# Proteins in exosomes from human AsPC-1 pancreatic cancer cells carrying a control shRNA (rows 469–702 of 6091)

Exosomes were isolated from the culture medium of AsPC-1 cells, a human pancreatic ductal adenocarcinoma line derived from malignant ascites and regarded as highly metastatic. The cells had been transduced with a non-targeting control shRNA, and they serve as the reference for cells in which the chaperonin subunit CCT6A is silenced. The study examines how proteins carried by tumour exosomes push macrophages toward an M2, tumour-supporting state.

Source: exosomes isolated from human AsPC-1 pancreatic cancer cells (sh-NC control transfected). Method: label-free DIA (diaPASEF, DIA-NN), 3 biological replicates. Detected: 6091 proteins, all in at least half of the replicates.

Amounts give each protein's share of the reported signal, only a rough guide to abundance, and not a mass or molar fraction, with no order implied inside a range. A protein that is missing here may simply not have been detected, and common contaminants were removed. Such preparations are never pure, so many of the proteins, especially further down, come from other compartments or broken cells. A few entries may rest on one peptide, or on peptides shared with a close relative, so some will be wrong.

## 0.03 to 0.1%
Abl interactor 1 (ABI1); Apoptotic chromatin condensation inducer in the nucleus (ACIN1); Actin, cytoplasmic 2 (ACTG1); Disintegrin and metalloproteinase domain-containing protein 10 (ADAM10); Alcohol dehydrogenase class-3 (ADH5); AP-3 complex subunit beta-1 (AP3B1); Argininosuccinate synthase (ASS1); ATP synthase F(1) complex subunit alpha, mitochondrial (ATP5F1A); V-type proton ATPase subunit d 1 (ATP6V0D1); Bromodomain-containing protein 3 (BRD3); Bone marrow stromal antigen 2 (BST2); Mitotic checkpoint protein BUB3 (BUB3); Platelet glycoprotein 4 (CD36); Charged multivesicular body protein 2b (CHMP2B); Creatine kinase M-type (CKM); Coatomer subunit alpha (COPA); Copine-1 (CPNE1); CTP synthase 1 (CTPS1); ATP-dependent RNA helicase DDX3Y (DDX3Y); Cytoplasmic dynein 1 heavy chain 1 (DYNC1H1); Proteasome adapter and scaffold protein ECM29 (ECPAS); Eukaryotic translation initiation factor 2 subunit 2 (EIF2S2); Eukaryotic translation initiation factor 3 subunit H (EIF3H); Eukaryotic translation initiation factor 5B (EIF5B); Fatty acid synthase (FASN); Formin-like protein 1 (FMNL1); Growth arrest-specific protein 7 (GAS7); Glutathione peroxidase 1 (GPX1); Glutathione S-transferase omega-1 (GSTO1).
HLA class I histocompatibility antigen, B alpha chain (HLA-B); Heterogeneous nuclear ribonucleoproteins A2/B1 (HNRNPA2B1); Heterogeneous nuclear ribonucleoprotein A/B (HNRNPAB); Heterogeneous nuclear ribonucleoprotein D0 (HNRNPD); Heterogeneous nuclear ribonucleoprotein M (HNRNPM); Heat shock 70 kDa protein 4 (HSPA4); Stress-70 protein, mitochondrial (HSPA9); Heat shock protein 105 kDa (HSPH1); Isoleucine--tRNA ligase, cytoplasmic (IARS1); Isocitrate dehydrogenase [NADP] cytoplasmic (IDH1); Insulin-like growth factor 2 (IGF2); Insulin-like growth factor-binding protein 3 (IGFBP3); Interleukin-1 receptor antagonist protein (IL1RN); Inosine-5'-monophosphate dehydrogenase 2 (IMPDH2); Integrin alpha-X (ITGAX); Keratin, type I cytoskeletal 19 (KRT19); Lysosome-associated membrane glycoprotein 2 (LAMP2); Lumican (LUM); Tyrosine-protein kinase Lyn (LYN); Meprin A subunit alpha (MEP1A); Matrix metalloproteinase-14 (MMP14); S-methyl-5'-thioadenosine phosphorylase (MTAP); C-1-tetrahydrofolate synthase, cytoplasmic (MTHFD1); Unconventional myosin-Ie (MYO1E); N-acetylneuraminate-9-phosphate synthase (NANS); Protein NCBP2AS2 (NCBP2AS2); Nucleoside diphosphate kinase B (NME2); Nucleolar protein 56 (NOP56); Nucleolar protein 58 (NOP58).
Alpha-1-acid glycoprotein 2 (ORM2); Proliferating cell nuclear antigen (PCNA); Plectin (PLEC); Protein phosphatase 1 regulatory subunit 7 (PPP1R7); Peroxiredoxin-5, mitochondrial (PRDX5); Pre-mRNA-processing factor 19 (PRPF19); Ribose-phosphate pyrophosphokinase 2 (PRPS2); Proteasome subunit alpha type-7 (PSMA7); 26S proteasome non-ATPase regulatory subunit 7 (PSMD7); Transcriptional activator protein Pur-alpha (PURA); Dihydropteridine reductase (QDPR); Ras-related protein Rab-13 (RAB13); Ras-related protein Rab-2A (RAB2A); Ras-related protein Rab-8A (RAB8A); Ras-related protein Ral-A (RALA); Rho-related GTP-binding protein RhoB (RHOB); RNA-binding protein with serine-rich domain 1 (RNPS1); Large ribosomal subunit protein eL18 (RPL18); Protein S100-A6 (S100A6); Septin-2 (SEPTIN2); Glia-derived nexin (SERPINE2); Protein SETSIP (SETSIP); SH3 domain-containing kinase-binding protein 1 (SH3KBP1); Solute carrier family 12 member 7 (SLC12A7); Small nuclear ribonucleoprotein Sm D1 (SNRPD1); Putative small nuclear ribonucleoprotein G-like protein 15 (SNRPGP15); Sorting nexin-5 (SNX5); Signal recognition particle 9 kDa protein (SRP9); Serine/arginine-rich splicing factor 2 (SRSF2).
Serine/arginine-rich splicing factor 5 (SRSF5); Lupus La protein (SSB); FACT complex subunit SPT16 (SUPT16H); Transaldolase (TALDO1); Protein TFG (TFG); Transferrin receptor protein 1 (TFRC); Translationally-controlled tumor protein (TPT1); Transcription intermediary factor 1-beta (TRIM28); Protein tweety homolog 3 (TTYH3); Splicing factor U2AF 65 kDa subunit (U2AF2); Ubiquitin-conjugating enzyme E2 L3 (UBE2L3); NEDD8-conjugating enzyme Ubc12 (UBE2M); Vesicle-associated membrane protein 8 (VAMP8); Vinculin (VCL); Vacuolar protein-sorting-associated protein 25 (VPS25); Vacuolar protein sorting-associated protein 35 (VPS35); Vacuolar protein sorting-associated protein 4A (VPS4A); X-ray repair cross-complementing protein 6 (XRCC6).

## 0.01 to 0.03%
ATP-binding cassette sub-family F member 1 (ABCF1); ATP-citrate synthase (ACLY); Long-chain-fatty-acid--CoA ligase 4 (ACSL4); Beta-actin-like protein 2 (ACTBL2); Actin-like protein 6A (ACTL6A); Alpha-actinin-1 (ACTN1); Alpha-centractin (ACTR1A); Agrin (AGRN); S-adenosylhomocysteine hydrolase-like protein 1 (AHCYL1); Aldo-keto reductase family 1 member B1 (AKR1B1); CD166 antigen (ALCAM); AP-1 complex subunit beta-1 (AP1B1); AP-2 complex subunit alpha-1 (AP2A1); Arginine and glutamate-rich protein 1 (ARGLU1); Bifunctional purine biosynthesis protein ATIC (ATIC); V-type proton ATPase catalytic subunit A (ATP6V1A); V-type proton ATPase subunit E 1 (ATP6V1E1); Bcl-2-associated transcription factor 1 (BCLAF1); Calnexin (CANX); CD276 antigen (CD276); CD2-associated protein (CD2AP); Leukocyte surface antigen CD47 (CD47); CD9 antigen (CD9); Complement factor B (CFB); Charged multivesicular body protein 1a (CHMP1A); Charged multivesicular body protein 5 (CHMP5); Tetranectin (CLEC3B); Coatomer subunit beta (COPB1).
Carboxypeptidase M (CPM); Cleavage and polyadenylation specificity factor subunit 6 (CPSF6); Probable ATP-dependent RNA helicase DDX23 (DDX23); Probable ATP-dependent RNA helicase DDX46 (DDX46); ATP-dependent RNA helicase A (DHX9); EF-hand domain-containing protein D2 (EFHD2); Eukaryotic translation initiation factor 2 subunit 1 (EIF2S1); Eukaryotic translation initiation factor 3 subunit E (EIF3E); Band 4.1-like protein 2 (EPB41L2); Eukaryotic peptide chain release factor subunit 1 (ETF1); Protein EVI2B (EVI2B); High affinity immunoglobulin epsilon receptor subunit gamma (FCER1G); Four and a half LIM domains protein 1 (FHL1); Peptidyl-prolyl cis-trans isomerase FKBP4 (FKBP4); Fizzy-related protein homolog (FZR1); Ras GTPase-activating protein-binding protein 1 (G3BP1); ATPase GET3 (GET3); Glutathione hydrolase 1 proenzyme (GGT1); Golgi-associated plant pathogenesis-related protein 1 (GLIPR2); Mannose-1-phosphate guanylyltransferase catalytic subunit beta (GMPPB); GMP reductase 2 (GMPR2); Guanine nucleotide-binding protein subunit alpha-13 (GNA13); Guanine nucleotide-binding protein G(q) subunit alpha (GNAQ); Histone deacetylase 1 (HDAC1); Heterogeneous nuclear ribonucleoprotein A1 (HNRNPA1); Heterogeneous nuclear ribonucleoprotein H2 (HNRNPH2); Heterogeneous nuclear ribonucleoprotein R (HNRNPR); 60 kDa heat shock protein, mitochondrial (HSPD1).
Immunoglobulin superfamily member 8 (IGSF8); Integrin alpha-L (ITGAL); Integral membrane protein 2B (ITM2B); Kinesin-1 heavy chain (KIF5B); GTPase KRas (KRAS); Leucine--tRNA ligase, cytoplasmic (LARS1); Lysosomal acid lipase/cholesteryl ester hydrolase (LIPA); Endothelial lipase (LIPG); Prelamin-A/C (LMNA); Acyl-protein thioesterase 1 (LYPLA1); Mitogen-activated protein kinase 15 (MAPK15); MARCKS-related protein (MARCKSL1); Matrin-3 (MATR3); DNA replication licensing factor MCM4 (MCM4); Helicase MOV-10 (MOV10); Mucin-1 (MUC1); Myosin regulatory light polypeptide 9 (MYL9); N-alpha-acetyltransferase 15, NatA auxiliary subunit (NAA15); Nck-associated protein 1-like (NCKAP1L); 28S rRNA (cytosine(4447)-C(5))-methyltransferase (NOP2); Neuropilin-2 (NRP2); Vesicle-fusing ATPase (NSF); Obg-like ATPase 1 (OLA1); Osteoclast-stimulating factor 1 (OSTF1); Platelet-activating factor acetylhydrolase IB subunit beta (PAFAH1B1); ATP-dependent 6-phosphofructokinase, liver type (PFKL); Purine nucleoside phosphorylase (PNP); Peptidyl-prolyl cis-trans isomerase G (PPIG).
Serine/threonine-protein phosphatase PP1-gamma catalytic subunit (PPP1CC); Serine/threonine-protein phosphatase 2A 65 kDa regulatory subunit A beta isoform (PPP2R1B); Serine/threonine-protein phosphatase 2A 55 kDa regulatory subunit B alpha isoform (PPP2R2A); Proteasome subunit alpha type-6 (PSMA6); Proteasome subunit beta type-6 (PSMB6); 26S proteasome non-ATPase regulatory subunit 11 (PSMD11); 26S proteasome non-ATPase regulatory subunit 2 (PSMD2); 26S proteasome non-ATPase regulatory subunit 3 (PSMD3); Polypyrimidine tract-binding protein 1 (PTBP1); Ras-related protein Rab-10 (RAB10); UV excision repair protein RAD23 homolog A (RAD23A); Ran-specific GTPase-activating protein (RANBP1); Arginine--tRNA ligase, cytoplasmic (RARS1); Histone-binding protein RBBP4 (RBBP4); RNA-binding protein 25 (RBM25); Regulator of chromosome condensation (RCC1); RNA-binding protein RO60 (RO60); Large ribosomal subunit protein P1 (RPLP1); Syndecan-2 (SDC2); Protein SEC13 homolog (SEC13); Protein transport protein Sec31A (SEC31A); Protein Z-dependent protease inhibitor (SERPINA10); Pigment epithelium-derived factor (SERPINF1); Serpin H1 (SERPINH1); Adapter SH3BGRL (SH3BGRL); SH3 domain-binding protein 1 (SH3BP1); Serine hydroxymethyltransferase, mitochondrial (SHMT2); Neutral amino acid transporter B(0) (SLC1A5).
ADP/ATP translocase 2 (SLC25A5); U4/U6.U5 small nuclear ribonucleoprotein 27 kDa protein (SNRNP27); Sorting nexin-6 (SNX6); Sorting nexin-9 (SNX9); Serine/arginine-rich splicing factor 10 (SRSF10); Striatin (STRN); Serine/threonine-protein kinase TBK1 (TBK1); Transformer-2 protein homolog alpha (TRA2A); TPR and ankyrin repeat-containing protein 1 (TRANK1); Pre-rRNA-processing protein TSR1 homolog (TSR1); U2 snRNP-associated SURP motif-containing protein (U2SURP); Non-selective voltage-gated ion channel VDAC1 (VDAC1); Non-selective voltage-gated ion channel VDAC2 (VDAC2); Intermembrane lipid transfer protein VPS13C (VPS13C); Serine/threonine-protein kinase VRK1 (VRK1); Actin-binding protein WASF2 (WASF2); Tyrosine--tRNA ligase, cytoplasmic (YARS1).